## Uncharacterized protein (FTN_0103), Francisella tularensis

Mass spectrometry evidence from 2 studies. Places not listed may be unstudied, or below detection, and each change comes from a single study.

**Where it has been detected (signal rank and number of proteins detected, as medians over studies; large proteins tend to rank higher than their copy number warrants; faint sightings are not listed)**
- cultured cells	no. 660 of 1300 (1 study)

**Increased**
- membrane-enriched fraction of Francisella tularensis subsp. novicida U112 cultures | lpxD1 null mutant vs wild type, both at 18 °C | 6.4× (n=3)
- membrane-enriched fraction of Francisella tularensis subsp. novicida U112 cultures | lpxD1 null mutant vs wild type, both at 21 °C | 4.4× (n=3)
- membrane-enriched fraction of Francisella tularensis subsp. novicida U112 cultures | lpxD1 null mutant vs wild type, both at 25 °C | 3.7× (n=3)

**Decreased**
- membrane-enriched fraction of Francisella tularensis subsp. novicida U112 cultures | lpxL null mutant vs wild type, both at 21 °C | 1.5× (n=3)
- membrane-enriched fraction of Francisella tularensis subsp. novicida U112 cultures | lpxL null mutant vs wild type, both at 37 °C | 2.2× (n=3)